**Proteome of Arabidopsis thaliana rve4/6/8 triple mutant versus wild-type rosettes at dusk**

Rosettes of the rve4 rve6 rve8 triple mutant and wild-type Col-0 were harvested at ZT12, the end of the light period, and analysed by label-free BoxCarDIA proteomics. REVEILLE 4, 6 and 8 are MYB-like clock transcription factors whose joint loss lengthens circadian period and increases leaf growth.

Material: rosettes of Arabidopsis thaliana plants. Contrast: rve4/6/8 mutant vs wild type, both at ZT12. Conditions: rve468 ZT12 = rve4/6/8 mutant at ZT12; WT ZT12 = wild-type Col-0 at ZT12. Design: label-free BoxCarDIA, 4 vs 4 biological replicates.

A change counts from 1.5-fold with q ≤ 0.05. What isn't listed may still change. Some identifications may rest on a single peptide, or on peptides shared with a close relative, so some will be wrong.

Of 3759 proteins tested, 5 were higher and 15 lower in “rve468 ZT12” than in “WT ZT12”.

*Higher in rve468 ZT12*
gene	protein_name	factor	same_direction_in	q
LA1	La protein 1	8.3x	4/4	0.04
At4g01700	Chitinase family protein	5x	4/4	0.03
PIP1.4	Probable aquaporin PIP1-4	3.1x	4/4	0.009
HSP70-2	Heat shock 70 kDa protein 2	2.1x	4/4	0.03
TRX5	Thioredoxin H5	2x	4/4	0.03

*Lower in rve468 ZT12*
gene	protein	factor	same_direction_in	q
PBB2	Proteasome subunit beta type-7-B	2.8x	4/4	0.003
ISA3	Isoamylase 3, chloroplastic	2.4x	4/4	0.009
JMJ30	Lysine-specific demethylase JMJ30	2.3x	4/4	0.009
At4g18440	L-Aspartase-like family protein	2.3x	4/4	0.03
PAA2	Proteasome subunit alpha type-6-B	2.3x	4/4	0.003
DSP4	Phosphoglucan phosphatase DSP4, chloroplastic	1.8x	4/4	0.009
BGLU44	Beta-glucosidase 44	1.8x	4/4	0.03
PUMP1	Mitochondrial uncoupling protein 1	1.8x	4/4	0.009
PAB1/PAB2	Proteasome subunit alpha type-2-A	1.7x	4/4	0.02
PBD2	Proteasome subunit beta type-2-B	1.7x	4/4	0.04
PBD1	Proteasome subunit beta type-2-A	1.7x	4/4	0.009
PAE1	Proteasome subunit alpha type-5-A	1.7x	4/4	0.02
PORB	Protochlorophyllide reductase B, chloroplastic	1.6x	4/4	0.009
PAF1	Proteasome subunit alpha type-1-A	1.6x	4/4	0.02
PAG1	Proteasome subunit alpha type-3	1.5x	4/4	0.03

Many 20S proteasome core subunits are lower in the mutant, including PBB2, PAA2, PAB1/PAB2, PBD1, PBD2, PAE1, PAF1 and PAG1. The starch-degradation enzymes ISA3 and DSP4 are also lower.